Title: Rattus norvegicus Amn (Protein amnionless)

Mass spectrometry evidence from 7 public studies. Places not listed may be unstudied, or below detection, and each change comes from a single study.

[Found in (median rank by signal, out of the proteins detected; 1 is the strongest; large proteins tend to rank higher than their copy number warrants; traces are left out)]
kidney tubules: rank 1000 of 5900 (1 study)
kidney: rank 1300 of 6200 (4 studies, 1200 to 2000)
urine: rank 1100 of 1900 (1 study)
glomerulus: rank 2000 of 6200 (1 study)
heart: rank 3500 of 5400 (2 studies, 2700 to 4300)
heart primordium: rank 4300 of 7200 (1 study)

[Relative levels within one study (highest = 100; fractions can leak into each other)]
kidney 100

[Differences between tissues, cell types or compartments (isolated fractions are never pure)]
kidney vs liver — Rattus norvegicus — quantified only in kidney (n=3)
tubules vs glomeruli, after ex vivo perifusion — Rattus norvegicus — 3.9-fold higher (n=3)
lung vs kidney — Rattus norvegicus — quantified only in kidney (n=4)
testis vs kidney — Rattus norvegicus — quantified only in kidney (n=4)